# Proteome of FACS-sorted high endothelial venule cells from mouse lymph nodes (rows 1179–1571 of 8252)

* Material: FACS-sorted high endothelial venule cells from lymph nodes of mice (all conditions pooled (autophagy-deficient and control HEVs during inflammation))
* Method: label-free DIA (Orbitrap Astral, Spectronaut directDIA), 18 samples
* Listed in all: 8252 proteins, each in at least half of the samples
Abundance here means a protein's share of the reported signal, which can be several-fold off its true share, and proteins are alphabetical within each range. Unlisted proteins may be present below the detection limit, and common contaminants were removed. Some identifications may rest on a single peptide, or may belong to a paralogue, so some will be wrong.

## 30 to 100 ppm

| gene name | accession | description |
| --- | --- | --- |
| 9930111J21Rik1 | Q5SVP0 | RIKEN cDNA 9930111J21 gene 1 |
| Abhd14b | Q8VCR7 | Putative protein-lysine deacylase ABHD14B |
| Abhd16a | Q9Z1Q2 | Phosphatidylserine lipase ABHD16A |
| Abi1 | Q8CBW3 | Abl interactor 1 |
| Acot2 | Q9QYR9 | Acyl-coenzyme A thioesterase 2, mitochondrial |
| Acot7 | Q91V12 | Cytosolic acyl coenzyme A thioester hydrolase |
| Acsl5 | Q8JZR0 | Long-chain-fatty-acid--CoA ligase 5 |
| Adck5 | Q80V03 | Uncharacterized aarF domain-containing protein kinase 5 |
| Add1 | Q9QYC0 | Alpha-adducin |
| Adrm1 | Q9JKV1 | Proteasomal ubiquitin receptor ADRM1 |
| Adss2 | P46664 | Adenylosuccinate synthetase isozyme 2 |
| Afap1l2 | Q5DTU0 | Actin filament-associated protein 1-like 2 |
| Afm | O89020 | Afamin |
| Ago2 | Q8CJG0 | Protein argonaute-2 |
| Aip | O08915 | AH receptor-interacting protein |
| Aldh3a2 | P47740 | Aldehyde dehydrogenase family 3 member A2 |
| Aldh4a1 | Q8CHT0 | Delta-1-pyrroline-5-carboxylate dehydrogenase, mitochondrial |
| Alg5 | Q9DB25 | Dolichyl-phosphate beta-glucosyltransferase |
| Ap1b1 | O35643 | AP-1 complex subunit beta-1 |
| Apex1 | P28352 | DNA repair nuclease/redox regulator APEX1 |
| Apoe | P08226 | Apolipoprotein E |
| Apoh | Q01339 | Beta-2-glycoprotein 1 |
| Apool | Q78IK4 | MICOS complex subunit Mic27 |
| Aprt | P08030 | Adenine phosphoribosyltransferase |
| Aqp7 | O54794 | Aquaporin-7 |
| Arf2 | Q8BSL7 | ADP-ribosylation factor 2 |
| Arf5 | P84084 | ADP-ribosylation factor 5 |
| Arglu1 | Q3UL36 | Arginine and glutamate-rich protein 1 |
| Arhgap1 | Q5FWK3 | Rho GTPase-activating protein 1 |
| Arhgap17 | Q3UIA2 | Rho GTPase-activating protein 17 |
| Arhgap31 | A6X8Z5 | Rho GTPase-activating protein 31 |
| Arhgdib | Q61599 | Rho GDP-dissociation inhibitor 2 |
| Arhgef1 | Q61210 | Rho guanine nucleotide exchange factor 1 |
| Atad3a | Q925I1 | ATPase family AAA domain-containing protein 3A |
| Atf1 | P81269 | Cyclic AMP-dependent transcription factor ATF-1 |
| Atic | Q9CWJ9 | Bifunctional purine biosynthesis protein ATIC |
| Atp1b1 | P14094 | Sodium/potassium-transporting ATPase subunit beta-1 |
| Atp2b4 | Q6Q477 | Plasma membrane calcium-transporting ATPase 4 |
| Atp6v0d1 | P51863 | V-type proton ATPase subunit d 1 |
| Atp6v1a | P50516 | V-type proton ATPase catalytic subunit A |
| Atp6v1b2 | P62814 | V-type proton ATPase subunit B, brain isoform |
| Atp6v1e1 | P50518 | V-type proton ATPase subunit E 1 |
| Bax | Q07813 | Apoptosis regulator BAX |
| Bclaf1 | Q8K019 | Bcl-2-associated transcription factor 1 |
| Blvra | Q9CY64 | Biliverdin reductase A |
| Bub3 | Q9WVA3 | Mitotic checkpoint protein BUB3 |
| Bzw1 | Q9CQC6 | eIF5-mimic protein 2 |
| Cacybp | Q9CXW3 | Calcyclin-binding protein |
| Cald1 | E9QA15 | Caldesmon 1 |
| Camk2d | Q6PHZ2 | Calcium/calmodulin-dependent protein kinase type II subunit delta |
| Caprin1 | Q60865 | Caprin-1 |
| Cast | P51125 | Calpastatin |
| Ccar1 | Q8CH18 | Cell division cycle and apoptosis regulator protein 1 |
| Ccar2 | Q8VDP4 | Cell cycle and apoptosis regulator protein 2 |
| Cd2ap | Q9JLQ0 | CD2-associated protein |
| Cdc42bpb | Q7TT50 | Serine/threonine-protein kinase MRCK beta |
| Cdc5l | Q6A068 | Cell division cycle 5-like protein |
| Cers2 | Q924Z4 | Ceramide synthase 2 |
| Cggbp1 | Q8BHG9 | CGG triplet repeat-binding protein 1 |
| Chd4 | Q6PDQ2 | Chromodomain-helicase-DNA-binding protein 4 |
| Chmp3 | Q9CQ10 | Charged multivesicular body protein 3 |
| Chmp4b | Q9D8B3 | Charged multivesicular body protein 4b |
| Cisd2 | Q9CQB5 | CDGSH iron-sulfur domain-containing protein 2 |
| Clca3a1 | Q9QX15 | Calcium-activated chloride channel regulator 3A-1 |
| Clptm1 | Q8VBZ3 | Putative lipid scramblase CLPTM1 |
| Clu | Q06890 | Clusterin |
| Cmas | Q99KK2 | N-acylneuraminate cytidylyltransferase |
| Cnn2 | Q08093 | Calponin-2 |
| Cnpy3 | Q9DAU1 | Protein canopy homolog 3 |
| Cnpy4 | Q8BQ47 | Protein canopy homolog 4 |
| Col1a1 | P11087 | Collagen alpha-1(I) chain |
| Col6a1 | Q04857 | Collagen alpha-1(VI) chain |
| Col6a3 | E9PWQ3 | Collagen, type VI, alpha 3 |
| Colgalt1 | Q8K297 | Procollagen galactosyltransferase 1 |
| Comt | O88587 | Catechol O-methyltransferase |
| Cope | O89079 | Coatomer subunit epsilon |
| Cops3 | O88543 | COP9 signalosome complex subunit 3 |
| Cpne8 | Q9DC53 | Copine-8 |
| Cpsf6 | Q6NVF9 | Cleavage and polyadenylation specificity factor subunit 6 |
| Cpt1a | P97742 | Carnitine O-palmitoyltransferase 1, liver isoform |
| Creld2 | Q9CYA0 | Protein disulfide isomerase Creld2 |
| Crkl | P47941 | Crk-like protein |
| Cse1l | Q9ERK4 | Exportin-2 |
| Csnk1d | Q9DC28 | Casein kinase I isoform delta |
| Csnk2a1 | Q60737 | Casein kinase II subunit alpha |
| Ctsa | P16675 | Lysosomal protective protein |
| Cyb5r1 | Q9DB73 | NADH-cytochrome b5 reductase 1 |
| Dars1 | Q922B2 | Aspartate--tRNA ligase, cytoplasmic |
| Dctn3 | Q9Z0Y1 | Dynactin subunit 3 |
| Ddah1 | Q9CWS0 | N(G),N(G)-dimethylarginine dimethylaminohydrolase 1 |
| Ddb1 | Q3U1J4 | DNA damage-binding protein 1 |
| Ddx23 | D3Z0M9 | RNA helicase |
| Ddx39a | Q8VDW0 | ATP-dependent RNA helicase DDX39A |
| Ddx46 | Q569Z5 | Probable ATP-dependent RNA helicase DDX46 |
| Ddx6 | P54823 | Probable ATP-dependent RNA helicase DDX6 |
| Dhrs1 | Q99L04 | Dehydrogenase/reductase SDR family member 1 |
| Dhrs7 | Q9CXR1 | Dehydrogenase/reductase SDR family member 7 |
| Dkc1 | Q9ESX5 | H/ACA ribonucleoprotein complex subunit DKC1 |
| Dnajc13 | D4AFX7 | DnaJ heat shock protein family (Hsp40) member C13 |
| Dock1 | Q8BUR4 | Dedicator of cytokinesis protein 1 |
| Dr1 | Q91WV0 | Protein Dr1 |
| Drap1 | Q9D6N5 | Dr1-associated corepressor |
| Eci2 | Q9WUR2 | Enoyl-CoA delta isomerase 2 |
| Eif2s1 | Q6ZWX6 | Eukaryotic translation initiation factor 2 subunit 1 |
| Eif2s3x | Q9Z0N1 | Eukaryotic translation initiation factor 2 subunit 3, X-linked |
| Eif3a | P23116 | Eukaryotic translation initiation factor 3 subunit A |
| Eif3b | Q8JZQ9 | Eukaryotic translation initiation factor 3 subunit B |
| Eif3f | Q9DCH4 | Eukaryotic translation initiation factor 3 subunit F |
| Eif3g | Q9Z1D1 | Eukaryotic translation initiation factor 3 subunit G |
| Eif3i | Q9QZD9 | Eukaryotic translation initiation factor 3 subunit I |
| Eif3j1/Eif3j2 | Q3UGC7 | Eukaryotic translation initiation factor 3 subunit J-A |
| Eif3k | Q9DBZ5 | Eukaryotic translation initiation factor 3 subunit K |
| Eif3l | Q8QZY1 | Eukaryotic translation initiation factor 3 subunit L |
| Eif4b | Q8BGD9 | Eukaryotic translation initiation factor 4B |
| Eif4e | P63073 | Eukaryotic translation initiation factor 4E |
| Elmo1 | Q8BPU7 | Engulfment and cell motility protein 1 |
| Eloc | P83940 | Elongin-C |
| Epas1 | P97481 | Endothelial PAS domain-containing protein 1 |
| Epb41 | P48193 | Protein 4.1 |
| Eprs1 | Q8CGC7 | Bifunctional glutamate/proline--tRNA ligase |
| Eps15l1 | Q60902 | Epidermal growth factor receptor substrate 15-like 1 |
| Ethe1 | Q9DCM0 | Persulfide dioxygenase ETHE1, mitochondrial |
| Extl1 | Q9JKV7 | Exostosin-like 1 |
| Fabp3 | P11404 | Fatty acid-binding protein, heart |
| Fam3c | Q91VU0 | Protein FAM3C |
| Fam3d | P97805 | Protein FAM3D |
| Fkbp3 | Q62446 | Peptidyl-prolyl cis-trans isomerase FKBP3 |
| Flii | Q9JJ28 | Protein flightless-1 homolog |
| Fmnl2 | A2APV2 | Formin-like protein 2 |
| Fmnl3 | Q6ZPF4 | Formin-like protein 3 |
| Fnbp1l | Q8K012 | Formin-binding protein 1-like |
| Gadd45gip1 | Q9CR59 | Large ribosomal subunit protein mL64 |
| Gbp3 | Q61107 | Guanylate-binding protein 3 |
| Gimap1 | P70224 | GTPase IMAP family member 1 |
| Git2 | Q9JLQ2 | ARF GTPase-activating protein GIT2 |
| Glb1 | P23780 | Beta-galactosidase |
| Glrx3 | Q9CQM9 | Glutaredoxin-3 |
| Gnl1 | P36916 | Guanine nucleotide-binding protein-like 1 |
| Gorasp2 | Q99JX3 | Golgi reassembly-stacking protein 2 |
| Gpatch8 | A2A6A1 | G patch domain-containing protein 8 |
| Gstk1 | Q9DCM2 | Glutathione S-transferase kappa 1 |
| Gstt3 | Q99L20 | Glutathione S-transferase theta-3 |
| H3c2 | P84228 | Histone H3.2 |
| Hcls1 | P49710 | Hematopoietic lineage cell-specific protein |
| Hdlbp | Q8VDJ3 | Vigilin |
| Hexa | P29416 | Beta-hexosaminidase subunit alpha |
| Hibadh | Q99L13 | 3-hydroxyisobutyrate dehydrogenase, mitochondrial |
| Hm13 | Q9D8V0 | Signal peptide peptidase |
| Hmgn5 | Q9JL35 | High mobility group nucleosome-binding domain-containing protein 5 |
| Hmox2 | O70252 | Heme oxygenase 2 |
| Hnrnph3 | D3Z3N4 | Heterogeneous nuclear ribonucleoprotein H3 |
| Hnrnpul1 | Q8VDM6 | Heterogeneous nuclear ribonucleoprotein U-like protein 1 |
| Hook3 | Q8BUK6 | Protein Hook homolog 3 |
| Hspa1b/Hspa1a | P17879 | Heat shock 70 kDa protein 1B |
| Iars2 | Q8BIJ6 | Isoleucine--tRNA ligase, mitochondrial |
| Ifi211 | P0DOV1 | Interferon-activable protein 211 |
| Ighg2c | F6TQW2 | Immunoglobulin heavy constant gamma 2C |
| Igkc | P01837 | Immunoglobulin kappa constant |
| Igkv7-33 | P01632 | Ig kappa chain V-I region S107A |
| Il6st | Q00560 | Interleukin-6 receptor subunit beta |
| Isoc1 | Q91V64 | Isochorismatase domain-containing protein 1 |
| Itpa | Q9D892 | Inosine triphosphate pyrophosphatase |
| Ivd | Q9JHI5 | Isovaleryl-CoA dehydrogenase, mitochondrial |
| Kctd12b | Q8C7J6 | Potassium channel tetramerisation domain containing 12b |
| Kiaa1671 | Q8BRV5 | Uncharacterized protein KIAA1671 |
| Kif5b | Q61768 | Kinesin-1 heavy chain |
| Kpna4 | O35343 | Importin subunit alpha-3 |
| Lama2 | Q60675 | Laminin subunit alpha-2 |
| Lamtor3 | O88653 | Ragulator complex protein LAMTOR3 |
| Letm1 | Q9Z2I0 | Mitochondrial proton/calcium exchanger protein |
| Lgals3bp | Q07797 | Galectin-3-binding protein |
| Lifr | P42703 | Leukemia inhibitory factor receptor |
| Lims1 | Q99JW4 | LIM and senescent cell antigen-like-containing domain protein 1 |
| Lims2 | Q91XD2 | LIM and senescent cell antigen-like-containing domain protein 2 |
| Lipe | P54310 | Hormone-sensitive lipase |
| Lmcd1 | Q8VEE1 | LIM and cysteine-rich domains protein 1 |
| Lonp1 | Q8CGK3 | Lon protease homolog, mitochondrial |
| Lrch1 | P62046 | Leucine-rich repeat and calponin homology domain-containing protein 1 |
| Lrpap1 | P55302 | Alpha-2-macroglobulin receptor-associated protein |
| Lrpprc | Q6PB66 | Leucine-rich PPR motif-containing protein, mitochondrial |
| Lrrc8c | Q8R502 | Volume-regulated anion channel subunit LRRC8C |
| Lsm7 | Q9CQQ8 | U6 snRNA-associated Sm-like protein LSm7 |
| Lyn | P25911 | Tyrosine-protein kinase Lyn |
| Lypla2 | Q9WTL7 | Acyl-protein thioesterase 2 |
| Magoh | P61327 | Protein mago nashi homolog |
| Magt1 | Q9CQY5 | Dolichyl-diphosphooligosaccharide--protein glycosyltransferase subunit MAGT1 |
| Man2a1 | P27046 | Alpha-mannosidase 2 |
| Mat2a | Q3THS6 | S-adenosylmethionine synthase isoform type-2 |
| Mcm5 | P49718 | DNA replication licensing factor MCM5 |
| Mcub | Q810S1 | Calcium uniporter regulatory subunit MCUb, mitochondrial |
| Me1 | P06801 | NADP-dependent malic enzyme |
| Mesd | Q9ERE7 | LRP chaperone MESD |
| Mogs | Q80UM7 | Mannosyl-oligosaccharide glucosidase |
| Mpdu1 | Q9R0Q9 | Mannose-P-dolichol utilization defect 1 protein |
| Mrps24 | Q9CQV5 | Small ribosomal subunit protein uS3m |
| Mt2 | P02798 | Metallothionein-2 |
| Mtch2 | Q791V5 | Mitochondrial carrier homolog 2 |
| Mycbp | Q9EQS3 | c-Myc-binding protein |
| Myl1 | P05977 | Myosin light chain 1/3, skeletal muscle isoform |
| Mylk | Q6PDN3 | Myosin light chain kinase, smooth muscle |
| Myo1d | Q5SYD0 | Unconventional myosin-Id |
| Myo1f | P70248 | Unconventional myosin-If |
| Myzap | Q3UIJ9 | Myocardial zonula adherens protein |
| Nampt | Q99KQ4 | Nicotinamide phosphoribosyltransferase |
| Nars1 | Q8BP47 | Asparagine--tRNA ligase, cytoplasmic |
| Naxd | Q9CZ42 | ATP-dependent (S)-NAD(P)H-hydrate dehydratase |
| Nck1 | Q99M51 | SH2/SH3 adapter protein Nck1 |
| Nckap1 | P28660 | Nck-associated protein 1 |
| Ncoa5 | Q91W39 | Nuclear receptor coactivator 5 |
| Ndufa12 | Q7TMF3 | NADH dehydrogenase [ubiquinone] 1 alpha subcomplex subunit 12 |
| Ndufa6 | Q9CQZ5 | NADH dehydrogenase [ubiquinone] 1 alpha subcomplex subunit 6 |
| Ndufa7 | Q9Z1P6 | NADH dehydrogenase [ubiquinone] 1 alpha subcomplex subunit 7 |
| Ndufab1 | Q9CR21 | Acyl carrier protein, mitochondrial |
| Ndufb4 | Q9CQC7 | NADH dehydrogenase [ubiquinone] 1 beta subcomplex subunit 4 |
| Ndufb5 | Q9CQH3 | NADH dehydrogenase [ubiquinone] 1 beta subcomplex subunit 5, mitochondrial |
| Ndufb9 | Q9CQJ8 | NADH dehydrogenase [ubiquinone] 1 beta subcomplex subunit 9 |
| Ndufc2 | Q9CQ54 | NADH dehydrogenase [ubiquinone] 1 subunit C2 |
| Ndufs2 | Q91WD5 | NADH dehydrogenase [ubiquinone] iron-sulfur protein 2, mitochondrial |
| Ndufs6 | P52503 | NADH dehydrogenase [ubiquinone] iron-sulfur protein 6, mitochondrial |
| Nectin2 | P32507 | Nectin-2 |
| Nedd4 | P46935 | E3 ubiquitin-protein ligase NEDD4 |
| Nfia | Q02780 | Nuclear factor 1 A-type |
| Nfib | P97863 | Nuclear factor 1 B-type |
| Niban2 | Q8R1F1 | Protein Niban 2 |
| Nmi | O35309 | N-myc-interactor |
| Nmt1 | O70310 | Glycylpeptide N-tetradecanoyltransferase 1 |
| Nolc1 | E9Q5C9 | Nucleolar and coiled-body phosphoprotein 1 |
| Nomo1 | Q6GQT9 | BOS complex subunit NOMO1 |
| Nova2 | A0A1W2P872 | RNA-binding protein Nova-2 |
| Nt5c | Q9JM14 | 5'(3')-deoxyribonucleotidase, cytosolic type |
| Nucks1 | Q80XU3 | Nuclear ubiquitous casein and cyclin-dependent kinase substrate 1 |
| Nudc | O35685 | Nuclear migration protein nudC |
| Nudt21 | Q9CQF3 | Cleavage and polyadenylation specificity factor subunit 5 |
| Nup58 | Q8R332 | Nucleoporin p58/p45 |
| Nup93 | Q8BJ71 | Nuclear pore complex protein Nup93 |
| Ola1 | Q9CZ30 | Obg-like ATPase 1 |
| Otub1 | Q7TQI3 | Ubiquitin thioesterase OTUB1 |
| Oxct1 | Q9D0K2 | Succinyl-CoA:3-ketoacid coenzyme A transferase 1, mitochondrial |
| P06344 | P06344 | H-2 class II histocompatibility antigen, A-U beta chain |
| Pacsin2 | Q9WVE8 | Protein kinase C and casein kinase substrate in neurons protein 2 |
| Pald1 | P70261 | Paladin |
| Papss2 | O88428 | Bifunctional 3'-phosphoadenosine 5'-phosphosulfate synthase 2 |
| Parp1 | P11103 | Poly [ADP-ribose] polymerase 1 |
| Pcyox1 | Q9CQF9 | Prenylcysteine oxidase 1 |
| Pde2a | Q922S4 | cGMP-dependent 3',5'-cyclic phosphodiesterase |
| Pdia5 | Q921X9 | Protein disulfide-isomerase A5 |
| Phf11 | A6H5X4 | PHD finger protein 11 |
| Pitpnb | P53811 | Phosphatidylinositol transfer protein beta isoform |
| Pkp4 | Q68FH0 | Plakophilin-4 |
| Plcb4 | Q91UZ1 | 1-phosphatidylinositol 4,5-bisphosphate phosphodiesterase |
| Plpbp | Q9Z2Y8 | Pyridoxal phosphate homeostasis protein |
| Pmm2 | Q9Z2M7 | Phosphomannomutase 2 |
| Pnn | O35691 | Pinin |
| Poglut1 | Q8BYB9 | Protein O-glucosyltransferase 1 |
| Poglut3 | G5E897 | Protein O-glucosyltransferase 3 |
| Polr2b | Q8CFI7 | DNA-directed RNA polymerase II subunit RPB2 |
| Por | P37040 | NADPH--cytochrome P450 reductase |
| Ppa1 | Q9D819 | Inorganic pyrophosphatase |
| Ppil1 | Q9D0W5 | Peptidyl-prolyl cis-trans isomerase-like 1 |
| Ppm1f | Q8CGA0 | Protein phosphatase 1F |
| Ppp1r7 | Q3UM45 | Protein phosphatase 1 regulatory subunit 7 |
| Ppt1 | O88531 | Palmitoyl-protein thioesterase 1 |
| Praf2 | Q9JIG8 | PRA1 family protein 2 |
| Prkacb | P68181 | cAMP-dependent protein kinase catalytic subunit beta |
| Prkar2a | P12367 | cAMP-dependent protein kinase type II-alpha regulatory subunit |
| Prkd2 | Q8BZ03 | Serine/threonine-protein kinase D2 |
| Prpf6 | Q91YR7 | Pre-mRNA-processing factor 6 |
| Psmb4 | P99026 | Proteasome subunit beta type-4 |
| Psmc2 | P46471 | 26S proteasome regulatory subunit 7 |
| Psmc4 | P54775 | 26S proteasome regulatory subunit 6B |
| Psmd1 | Q3TXS7 | 26S proteasome non-ATPase regulatory subunit 1 |
| Psmd12 | Q9D8W5 | 26S proteasome non-ATPase regulatory subunit 12 |
| Psmd13 | Q9WVJ2 | 26S proteasome non-ATPase regulatory subunit 13 |
| Psmd2 | Q8VDM4 | 26S proteasome non-ATPase regulatory subunit 2 |
| Psmd4 | O35226 | 26S proteasome non-ATPase regulatory subunit 4 |
| Psmd6 | Q99JI4 | 26S proteasome non-ATPase regulatory subunit 6 |
| Psmd7 | P26516 | 26S proteasome non-ATPase regulatory subunit 7 |
| Psmd9 | Q9CR00 | 26S proteasome non-ATPase regulatory subunit 9 |
| Ptgr3 | Q8BGC4 | Prostaglandin reductase-3 |
| Ptpa | P58389 | Serine/threonine-protein phosphatase 2A activator |
| Ptrh2 | Q8R2Y8 | Peptidyl-tRNA hydrolase 2, mitochondrial |
| Puf60 | Q3UEB3 | Poly(U)-binding-splicing factor PUF60 |
| Pzp | Q61838 | Pregnancy zone protein |
| Rab43 | Q8CG50 | Ras-related protein Rab-43 |
| Rad21 | Q61550 | Double-strand-break repair protein rad21 homolog |
| Rala | P63321 | Ras-related protein Ral-A |
| Rbm25 | B2RY56 | RNA-binding protein 25 |
| Reep5 | Q60870 | Receptor expression-enhancing protein 5 |
| Rexo2 | Q9D8S4 | Oligoribonuclease, mitochondrial |
| Rigi | Q6Q899 | Antiviral innate immune response receptor RIG-I |
| Rnpep | Q8VCT3 | Aminopeptidase B |
| Rprd1b | Q9CSU0 | Regulation of nuclear pre-mRNA domain-containing protein 1B |
| Rps27l | Q6ZWY3 | Small ribosomal subunit protein eS27-like |
| Ruvbl2 | Q9WTM5 | RuvB-like 2 |
| S100a4 | P07091 | Protein S100-A4 |
| S1pr1 | O08530 | Sphingosine 1-phosphate receptor 1 |
| Sae1 | Q9R1T2 | SUMO-activating enzyme subunit 1 |
| Safb | D3YXK2 | Scaffold attachment factor B1 |
| Sar1a | P36536 | Small COPII coat GTPase SAR1A |
| Sars1 | P26638 | Serine--tRNA ligase, cytoplasmic |
| Scamp3 | O35609 | Secretory carrier-associated membrane protein 3 |
| Sdf2l1 | Q9ESP1 | Stromal cell-derived factor 2-like protein 1 |
| Sdf4 | Q61112 | 45 kDa calcium-binding protein |
| Sec13 | Q9D1M0 | Protein SEC13 homolog |
| Sec23a | Q01405 | Protein transport protein Sec23A |
| Sec24c | G3X972 | Sec24 related gene family, member C (S. cerevisiae) |
| Sec31a | Q3UPL0 | Protein transport protein Sec31A |
| Septin8 | Q8CHH9 | Septin-8 |
| Serpina1c | Q00896 | Alpha-1-antitrypsin 1-3 |
| Serpind1 | P49182 | Heparin cofactor 2 |
| Sf3a2 | Q62203 | Splicing factor 3A subunit 2 |
| Sf3b4 | Q8QZY9 | Splicing factor 3B subunit 4 |
| Sh3glb1 | Q9JK48 | Endophilin-B1 |
| Sh3glb2 | Q8R3V5 | Endophilin-B2 |
| Skt | A2AQ25 | Sickle tail protein |
| Slc12a7 | Q9WVL3 | Solute carrier family 12 member 7 |
| Slc1a5 | P51912 | Neutral amino acid transporter B(0) |
| Slc25a1 | Q8JZU2 | Tricarboxylate transport protein, mitochondrial |
| Slc25a20 | Q9Z2Z6 | Mitochondrial carnitine/acylcarnitine carrier protein |
| Slc25a24 | Q8BMD8 | Mitochondrial adenyl nucleotide antiporter SLC25A24 |
| Slc30a1 | Q60738 | Proton-coupled zinc antiporter SLC30A1 |
| Slk | O54988 | STE20-like serine/threonine-protein kinase |
| Smap2 | Q7TN29 | Stromal membrane-associated protein 2 |
| Smarcc2 | Q6PDG5 | SWI/SNF complex subunit SMARCC2 |
| Smr3a | Q61900 | Submaxillary gland androgen-regulated protein 3A |
| Snrnp40 | Q6PE01 | U5 small nuclear ribonucleoprotein 40 kDa protein |
| Snw1 | Q9CSN1 | SNW domain-containing protein 1 |
| Snx5 | Q9D8U8 | Sorting nexin-5 |
| Snx6 | Q6P8X1 | Sorting nexin-6 |
| Son | Q9QX47 | Protein SON |
| Sorbs2 | Q3UTJ2 | Sorbin and SH3 domain-containing protein 2 |
| Sp110 | Q8BVK9 | Sp110 nuclear body protein |
| Spag9 | Q58A65 | C-Jun-amino-terminal kinase-interacting protein 4 |
| Spcs1 | Q9D958 | Signal peptidase complex subunit 1 |
| Srrm2 | Q8BTI8 | Serine/arginine repetitive matrix protein 2 |
| Srsf5 | O35326 | Serine/arginine-rich splicing factor 5 |
| Srsf9 | Q9D0B0 | Serine/arginine-rich splicing factor 9 |
| Ssrp1 | Q08943 | FACT complex subunit SSRP1 |
| Stab1 | Q8R4Y4 | Stabilin-1 |
| Stat3 | P42227 | Signal transducer and activator of transcription 3 |
| Stoml2 | Q99JB2 | Stomatin-like protein 2, mitochondrial |
| Stt3b | Q3TDQ1 | Dolichyl-diphosphooligosaccharide--protein glycosyltransferase subunit STT3B |
| Stx7 | O70439 | Syntaxin-7 |
| Suclg2 | Q9Z2I8 | Succinate--CoA ligase [GDP-forming] subunit beta, mitochondrial |
| Sumo1 | P63166 | Small ubiquitin-related modifier 1 |
| Sun2 | Q8BJS4 | SUN domain-containing protein 2 |
| Supt16h | Q920B9 | FACT complex subunit SPT16 |
| Swap70 | Q6A028 | Switch-associated protein 70 |
| Synj2bp | Q9D6K5 | Synaptojanin-2-binding protein |
| Tax1bp3 | Q9DBG9 | Tax1-binding protein 3 |
| Tecr | Q9CY27 | Very-long-chain enoyl-CoA reductase |
| Tfam | P40630 | Transcription factor A, mitochondrial |
| Thoc2 | B1AZI6 | THO complex subunit 2 |
| Timm13 | P62075 | Mitochondrial import inner membrane translocase subunit Tim13 |
| Timm50 | Q9D880 | Mitochondrial import inner membrane translocase subunit TIM50 |
| Timm8a1 | Q9WVA2 | Mitochondrial import inner membrane translocase subunit Tim8 A |
| Timm9 | Q9WV98 | Mitochondrial import inner membrane translocase subunit Tim9 |
| Tmed7 | D3YZZ5 | Transmembrane p24 trafficking protein 7 |
| Tmem167a | Q9CR64 | Protein kish-A |
| Tmem258 | P61166 | Dolichyl-diphosphooligosaccharide--protein glycosyltransferase subunit TMEM258 |
| Tmem30a | Q8VEK0 | Cell cycle control protein 50A |
| Tmem88 | Q9D0N8 | Transmembrane protein 88 |
| Tmod1 | P49813 | Tropomodulin-1 |
| Tns2 | Q8CGB6 | Tensin-2 |
| Tom1l2 | Q5SRX1 | TOM1-like protein 2 |
| Tomm22 | Q9CPQ3 | Mitochondrial import receptor subunit TOM22 homolog |
| Tomm70 | Q9CZW5 | Mitochondrial import receptor subunit TOM70 |
| Tpm2 | P58774 | Tropomyosin beta chain |
| Tpr | F6ZDS4 | Nucleoprotein TPR |
| Tra2a | Q6PFR5 | Transformer-2 protein homolog alpha |
| Trappc3 | O55013 | Trafficking protein particle complex subunit 3 |
| Trp53i11 | Q4QQM4 | Tumor protein p53-inducible protein 11 |
| Tspan13 | Q9D8C2 | Tetraspanin-13 |
| Tubb6 | Q922F4 | Tubulin beta-6 chain |
| Twf1 | Q91YR1 | Twinfilin-1 |
| Txnrd1 | Q9JMH6 | Thioredoxin reductase 1, cytoplasmic |
| Uba2 | Q9Z1F9 | SUMO-activating enzyme subunit 2 |
| Ube2d3 | P61079 | Ubiquitin-conjugating enzyme E2 D3 |
| Ubl7 | Q91W67 | Ubiquitin-like protein 7 |
| Ubtf | P25976 | Nucleolar transcription factor 1 |
| Ufm1 | P61961 | Ubiquitin-fold modifier 1 |
| Uso1 | Q9Z1Z0 | General vesicular transport factor p115 |
| Vapb | Q9QY76 | Vesicle-associated membrane protein-associated protein B |
| Vnn1 | Q9Z0K8 | Pantetheinase |
| Vps25 | Q9CQ80 | Vacuolar protein-sorting-associated protein 25 |
| Vps26a | P40336 | Vacuolar protein sorting-associated protein 26A |
| Vps29 | Q9QZ88 | Vacuolar protein sorting-associated protein 29 |
| Vps4b | P46467 | Vacuolar protein sorting-associated protein 4B |
| Vrk1 | Q80X41 | Serine/threonine-protein kinase VRK1 |
| Vta1 | Q9CR26 | Vacuolar protein sorting-associated protein VTA1 homolog |
| Ybx1 | P62960 | Y-box-binding protein 1 |
| Znf22 | Q9ERU3 | Zinc finger protein 22 |
| Zyx | Q62523 | Zyxin |